# Homo sapiens AAR2 (Protein AAR2 homolog) (entries 1 to 216 of 432)

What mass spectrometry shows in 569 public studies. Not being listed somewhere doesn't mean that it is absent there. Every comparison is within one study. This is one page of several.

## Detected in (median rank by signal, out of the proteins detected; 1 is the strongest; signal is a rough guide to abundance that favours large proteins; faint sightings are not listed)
  OPM-2 cells — #150 of 8100 (1 study)
  LP-1 cells — #160 of 8100 (1 study)
  CHME3 cells — #570 of 3800 (1 study)
  fibroblastic foci — #640 of 2700 (1 study)
  RC-K8 cells — #1500 of 7800 (1 study)
  Flp-In 293 cells — #1700 of 7700 (1 study)
  LN-18 cells — #920 of 2300 (1 study)
  melanoma — #1700 of 7400 (2 studies, 380 to 3000)
  cancer cell lines — #1700 of 6900 (2 studies, 1400 to 2000)
  colorectal cancer organoids — #1600 of 6400 (1 study)
  iPSC-derived midbrain progenitor cells — #1800 of 6700 (1 study)
  endothelial colony forming cells — #2000 of 8300 (1 study)
  hESC-derived organoids — #1900 of 7200 (1 study)
  COR-L24 cells — #2100 of 8500 (1 study)
  HaCaT cells (Homo sapiens with Human alphaherpesvirus 1) — #1900 of 6600 (1 study)
  SNU-C5 cells (Homo sapiens with Escherichia coli) — #2200 of 9100 (1 study)
  HUVEC-CS cells — #1800 of 5900 (1 study)
  T-REx-293 cells — #2000 of 7100 (2 studies, 1500 to 2500)
  RKO cells — #1900 of 5900 (5 studies, 1100 to 3100)
  trophectoderm-like cells — #2300 of 8600 (1 study)
  HEK293 Flp-In cells — #2300 of 8400 (1 study)
  OECM-1 cells — #2100 of 6700 (1 study)
  C-28/I2 cells — #1600 of 3800 (1 study)
  HMC3 cells — #2300 of 8100 (2 studies, 1600 to 3100)
  SNU-C5 cells — #2300 of 8000 (1 study)
  MNT-1 cells — #2000 of 5800 (2 studies, 1700 to 2300)
  A549 cells (Homo sapiens with Influenza A virus) — #2300 of 7100 (4 studies, 1800 to 5000)
  BLM cells — #2400 of 7700 (1 study)
  EA.hy926 cells — #2400 of 7900 (2 studies, 1600 to 3200)
  U2OS cells — #2200 of 6400 (15 studies, middle half 2000 to 2900)
  SCaBER cells — #2100 of 5400 (1 study)
  KYSE-270 cells — #2600 of 8300 (1 study)
  OVCAR-8 cells — #2300 of 6300 (2 studies, 240 to 4300)
  pancreatic cancer cell lines — #1700 of 3500 (1 study)
  SNU-387 cells — #2300 of 6300 (2 studies, 2000 to 2500)
  Caco-2 cells (Homo sapiens with Severe acute respiratory syndrome coronavirus 2) — #2200 of 5900 (2 studies, 2200 to 2300)
  SK-MEL-28 cells — #3000 of 11000 (1 study)
  NCI-H1650 cells — #1700 of 3300 (1 study)
  MelJuSo cells — #2400 of 6700 (1 study)
  AsPC-1 cells — #2400 of 6700 (1 study)
  Ramos cells — #2400 of 6700 (2 studies, 1800 to 3000)
  Jurkat cells — #2300 of 6500 (13 studies, middle half 2000 to 3300)
  Ishikawa cells — #2500 of 6800 (1 study)
  Caco-2 cells — #2200 of 5200 (5 studies, 790 to 2300)
  skin organoid epidermis — #2500 of 7100 (1 study)
  T-ALL cells — #2600 of 7500 (1 study)
  MOLT-4 cells — #2200 of 5600 (2 studies, 2000 to 2500)
  NCI-H1975 cells — #2700 of 7900 (1 study)
  AC16 cells — #2400 of 6500 (2 studies, 2200 to 2600)
  LM2 cells — #2600 of 7400 (1 study)
  A549 cells (Homo sapiens with Human adenovirus C serotype 5) — #2300 of 5600 (1 study)
  low-grade serous ovarian cancer cells — #1800 of 3400 (1 study)
  LS1034 cells — #2700 of 7900 (1 study)
  SU.86.86 cells — #2700 of 7900 (1 study)
  SK-MEL-147 cells — #2800 of 8000 (1 study)
  MO3.13 cells — #1700 of 3200 (1 study)
  NCI-H2030 cells — #2300 of 5600 (2 studies, 2200 to 2500)
  SW1463 cells — #2900 of 8600 (1 study)
  SK-MEL-239 cells — #2100 of 4700 (1 study)
  Calu-3 cells (Homo sapiens with Severe acute respiratory syndrome coronavirus 2) — #2700 of 7400 (4 studies, 470 to 3400)
  H9 embryonic stem cells — #2100 of 4600 (1 study)
  HCCLM3 cells — #2400 of 5800 (1 study)
  U1 cells (Homo sapiens with Human immunodeficiency virus 1) — #2600 of 6400 (1 study)
  BT-549 cells — #2700 of 7000 (3 studies, 2100 to 4300)
  brain organoids (Homo sapiens with Oropouche virus) — #2300 of 5200 (1 study)
  lymphoma cell lines — #3100 of 9100 (1 study)
  SKOV3-IP1 cells — #2600 of 6300 (1 study)
  Calu-3 cells — #2800 of 7400 (2 studies, 2600 to 3000)
  HAP1 cells — #2700 of 7100 (10 studies, middle half 2600 to 3200)
  GAMG cells — #2700 of 7000 (2 studies, 2300 to 3200)
  U251 cells — #2700 of 6600 (2 studies, 2200 to 3200)
  A375R cells — #2500 of 5600 (1 study)
  WaGa cells (Homo sapiens with Merkel cell polyomavirus) — #2100 of 4200 (1 study)
  SW480 cells — #2900 of 7400 (6 studies, 2000 to 4000)
  SEM cells — #3000 of 8100 (1 study)
  prostate cancer cells — #3100 of 8400 (2 studies, 2900 to 3200)
  D283 Med cells — #3300 of 9600 (1 study)
  A673 cells — #2600 of 5900 (2 studies, 2100 to 3100)
  JJN-3 cells — #3100 of 8400 (1 study)
  HepG2 cells — #2900 of 7400 (14 studies, middle half 2500 to 3300)
  MAST109 cells — #3200 of 8700 (1 study)
  HFFF2 cells (Homo sapiens with Human betaherpesvirus 5) — #2800 of 6800 (1 study)
  A-498 cells — #2900 of 7400 (1 study)
  pluripotent stem cells — #2600 of 5600 (1 study)
  HEK293 cells — #2900 of 7000 (34 studies, middle half 2100 to 3500)
  THP-1 cells — #2700 of 6100 (7 studies, 1800 to 3600)
  cultured adipocytes — #2700 of 6000 (1 study)
  HPAC cells — #2700 of 6100 (1 study)
  embryonic stem cells — #3100 of 8100 (4 studies, 2700 to 3700)
  TIG-3 cells — #2900 of 6700 (1 study)
  A375 cells — #2700 of 6000 (11 studies, middle half 2500 to 3000)
  MCF7-TR cells — #2000 of 3100 (1 study)
  SK-MEL-2 cells — #2900 of 6600 (1 study)
  iPSC-derived macrophages — #3400 of 9100 (1 study)
  HEK293T cells — #2700 of 5700 (35 studies, middle half 2400 to 3200)
  HT-29 cells — #3400 of 9100 (3 studies, 2500 to 4800)
  T47D cells — #2700 of 5600 (5 studies, 2100 to 3400)
  HaCaT cells — #3300 of 8400 (3 studies, 1900 to 4500)
  VCaP cells — #2800 of 6300 (2 studies, 2700 to 3000)
  MDA-MB-231 cells — #2700 of 5700 (21 studies, middle half 2300 to 3000)
  AML cells — #2800 of 5800 (2 studies, 2100 to 3400)
  A549 cells — #3000 of 7100 (20 studies, middle half 2500 to 3400)
  Ewing sarcoma cells — #3100 of 7300 (1 study)
  QBI-293 cells — #3000 of 7000 (1 study)
  neuroblastoma cells — #2200 of 3800 (1 study)
  LN-229 cells — #1900 of 2900 (1 study)
  BE(2)-C cells — #2700 of 5400 (2 studies, 1500 to 3900)
  LS180 cells — #3800 of 11000 (1 study)
  GSC456 glioblastoma stem cells — #3100 of 7000 (1 study)
  MIA PaCa-2 cells — #2900 of 6100 (7 studies, 2400 to 3900)
  DAOY cells — #2800 of 5900 (2 studies, 2600 to 3100)
  HFFF-TERT fibroblasts (Homo sapiens with human cytomegalovirus) — #3200 of 7300 (1 study)
  colon cancer cells — #2900 of 6100 (1 study)
  PANC-1 cells — #3100 of 7200 (4 studies, 2400 to 3600)
  A431 cells — #3300 of 7900 (3 studies, 2300 to 4800)
  Ewing sarcoma xenograft tumors (Homo sapiens with Mus musculus) — #2800 of 5600 (1 study)
  liver metastasis — #3100 of 7000 (1 study)
  NCI-H929 cells — #3400 of 8500 (1 study)
  cholangiocytes — #3200 of 7500 (1 study)
  MV4-11 cells — #3100 of 6700 (5 studies, 2500 to 4000)
  induced pluripotent stem cells — #3300 of 7800 (12 studies, middle half 2800 to 4100)
  lung — #3700 of 9800 (2 studies, 3500 to 3900)
  urothelial tumoroids — #2300 of 3800 (1 study)
  pancreatic stellate cells — #2500 of 4200 (1 study)
  SK-BR-3 cells — #2800 of 5600 (3 studies, 2000 to 3900)
  WPMY-1 cells — #2100 of 3100 (1 study)
  iPSC-derived endothelial cells — #3100 of 6700 (1 study)
  SK-N-BE(2)-C cells — #2600 of 4700 (1 study)
  HGEK-16 gingival keratinocytes (Homo sapiens with Aggregatibacter actinomycetemcomitans) — #2200 of 3300 (1 study)
  KBM-7 cells — #3300 of 7500 (1 study)
  HT-1080 cells — #3100 of 6600 (4 studies, 2600 to 3800)
  mammary epithelial and breast cancer cell lines — #2500 of 4300 (1 study)
  CCRF-CEM cells — #2300 of 3600 (1 study)
  cultured breast cell line — #3200 of 6900 (1 study)
  1321N1 cells — #4100 of 11000 (1 study)
  glioma stem cells — #3600 of 8500 (2 studies, 3000 to 4200)
  A2780 cells — #3400 of 7600 (2 studies, 2900 to 3900)
  SK-N-BE(2) cells — #3200 of 6600 (2 studies, 2900 to 3400)
  HepAD38 cells — #2600 of 4400 (1 study)
  AMO-1 cells — #2800 of 5300 (1 study)
  neural progenitor cells — #3400 of 7300 (3 studies, 2800 to 3400)
  urothelial cells — #3400 of 7500 (1 study)
  urothelial cells (Homo sapiens with BK polyomavirus) — #3400 of 7500 (1 study)
  U-87 MG cells — #3400 of 7400 (3 studies, 1600 to 5100)
  SW620 cells — #3200 of 6800 (3 studies, 2400 to 3300)
  Mast97 cells — #3700 of 8700 (1 study)
  NALM-6 cells — #3600 of 8100 (1 study)
  articular chondrocytes — #3400 of 7200 (1 study)
  EGI-1 cells — #3000 of 5800 (1 study)
  H1299 cells — #3400 of 7500 (2 studies, 2600 to 4300)
  HCT116 cells — #3200 of 6300 (21 studies, middle half 2600 to 3600)
  NCI-H23 cells — #3100 of 6100 (2 studies, 1700 to 4500)
  glioblastoma cells — #3700 of 8700 (2 studies, 3600 to 3900)
  MDA-MB-231-LM2 cells — #3000 of 5600 (1 study)
  A1847 cells — #2600 of 4400 (1 study)
  cerebral organoids — #3300 of 6800 (3 studies, 2900 to 3700)
  BT-474 cells — #3100 of 5800 (4 studies, 2300 to 3700)
  KM12C cells — #3300 of 6800 (1 study)
  fibroblasts (Homo sapiens with human cytomegalovirus) — #3300 of 6600 (1 study)
  RCC4 cells — #3200 of 6300 (1 study)
  RD cells — #3600 of 7700 (2 studies, 3500 to 3600)
  MCF-7 cells — #3400 of 7000 (14 studies, middle half 2800 to 3700)
  A549-ACE2 cells (Homo sapiens with Severe acute respiratory syndrome coronavirus 2) — #3000 of 5400 (2 studies, 2500 to 3500)
  TEX cells — #3300 of 6800 (1 study)
  OCI-AML3 cells — #2700 of 4300 (3 studies, 2600 to 3400)
  stem cell-derived cerebral organoids — #3000 of 5600 (1 study)
  NB1 cells — #3700 of 8300 (2 studies, 3400 to 4000)
  MM.1S cells — #3400 of 6800 (5 studies, 2200 to 4100)
  U937 cells — #3000 of 5400 (6 studies, 2000 to 3800)
  cultured cancer cells — #3700 of 8300 (1 study)
  A549-ACE2 cells — #3000 of 5400 (2 studies, 2500 to 3600)
  HMy2.C1R cells — #3600 of 7700 (1 study)
  retinal pigment epithelium — #3500 of 7100 (1 study)
  keratinocytes — #2700 of 4200 (1 study)
  iPSC-derived cortical neurons — #3000 of 5500 (2 studies, 2500 to 3600)
  N/TERT keratinocytes — #2800 of 4700 (1 study)
  CD4+ CAR-T cells — #3000 of 5100 (1 study)
  LM3 cells — #3000 of 5300 (1 study)
  NCI-H1568 cells — #3500 of 7200 (1 study)
  RS4;11 cells — #3200 of 5800 (1 study)
  patient-derived tumoroids — #3400 of 6600 (1 study)
  HEK293A cells — #2800 of 4400 (1 study)
  293T cells (Homo sapiens with Severe acute respiratory syndrome coronavirus 2) — #3600 of 7600 (1 study)
  293T cells — #3600 of 7600 (1 study)
  HEK293T cells (Homo sapiens with Severe acute respiratory syndrome coronavirus 2) — #3000 of 5200 (1 study)
  OCI-AML2 cells — #3000 of 5200 (2 studies, 2500 to 3600)
  Merkel cell carcinoma xenograft tumor (Homo sapiens with Mus musculus) — #4400 of 11000 (1 study)
  cortical organoids — #2900 of 4800 (1 study)
  MUTZ-3 cells — #2700 of 4200 (1 study)
  T cells — #2900 of 4800 (2 studies, 2800 to 3000)
  iPSC-derived neurons — #3500 of 6900 (5 studies, 2700 to 4400)
  bladder cancer cell lines — #3000 of 4900 (1 study)
  peripheral blood leukemia cells — #3200 of 5800 (1 study)
  UM-UC-3 cells — #3100 of 5200 (1 study)
  intestinal epithelial cell monolayers — #3200 of 5500 (1 study)
  MD55A3 cells — #3700 of 7700 (1 study)
  UT-7 cells — #3300 of 5900 (1 study)
  medulloblastoma — #3800 of 7700 (2 studies, 3400 to 4100)
  KM12SM cells — #3500 of 6700 (1 study)
  MOLM-13 cells — #3700 of 7600 (2 studies, 3600 to 3900)
  naive pluripotent stem cells — #2800 of 4300 (1 study)
  K562 cells — #3500 of 6500 (18 studies, middle half 2800 to 3800)
  PC-3 cells — #3800 of 7600 (3 studies, 3100 to 4300)
  T24 cells — #3800 of 7700 (2 studies, 3700 to 3900)
  LS174T cells — #3300 of 6000 (1 study)
  Huh7 xenograft tumor (Homo sapiens with Mus musculus) — #2900 of 4400 (1 study)
  SW1990 cells — #3600 of 7000 (1 study)
  LPS141 cells — #3500 of 6600 (1 study)
  NT2-D1 cells — #3000 of 4800 (1 study)
  Huh7 cells — #3800 of 7600 (7 studies, 2600 to 4400)
  SiHa cells (Homo sapiens with Human papillomavirus type 16) — #2700 of 3900 (1 study)
  renal proximal tubular epithelial cells (Homo sapiens with BK polyomavirus) — #3800 of 7500 (1 study)
  KCNR cells — #4100 of 8700 (1 study)
  Kasumi-1 cells — #3200 of 5200 (2 studies, 2800 to 3600)
  microglia — #3700 of 7200 (1 study)
  cervical squamous cell carcinoma cells — #3500 of 6300 (1 study)